## Mus musculus Esm1 (Endothelial cell-specific molecule 1)

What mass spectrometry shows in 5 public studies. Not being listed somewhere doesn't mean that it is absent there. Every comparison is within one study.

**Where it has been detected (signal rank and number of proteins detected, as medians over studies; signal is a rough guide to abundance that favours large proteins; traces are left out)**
cerebrospinal fluid  no. 1100 of 2000 (2 studies)
cytotoxic T cells  no. 3800 of 6600 (1 study)

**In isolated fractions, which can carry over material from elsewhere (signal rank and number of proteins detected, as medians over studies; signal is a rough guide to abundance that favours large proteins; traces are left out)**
9091 pancreatic cancer cells, culture medium  no. 53 of 2700 (1 study)

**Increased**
TGFB1 vs untreated, in wild-type hepatocytes [conditioned medium (secretome) of cultured wild-type mouse hepatocytes]: quantified only in WT TGFB1 (n=4)

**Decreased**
trametinib plus nintedanib (3 days) vs untreated [secreted proteins in concentrated culture supernatant of mouse 9091 pancreatic cancer cells]: 48-fold (n=3)
trametinib plus nintedanib (7 days) vs untreated [secreted proteins in concentrated culture supernatant of mouse 9091 pancreatic cancer cells]: 69-fold (n=3)